# LOC107958777 (40S ribosomal protein S3-2-like), Gossypium hirsutum

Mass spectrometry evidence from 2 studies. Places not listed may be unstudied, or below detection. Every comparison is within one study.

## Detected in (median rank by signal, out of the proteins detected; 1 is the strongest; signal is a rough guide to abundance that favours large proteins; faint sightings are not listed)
- pollen, tetrad stage  rank 740 of 4400 (1 study)
- pollen  rank 510 of 810 (1 study)
- pollen, uninucleate microspore stage  rank 1200 of 4400 (1 study)
- pollen, binucleate microspore stage  rank 1600 of 4500 (1 study)
- anther  rank 1300 of 3100 (1 study)
- leaf  rank 1500 of 3000 (1 study)
- mature pollen  rank 2300 of 4400 (1 study)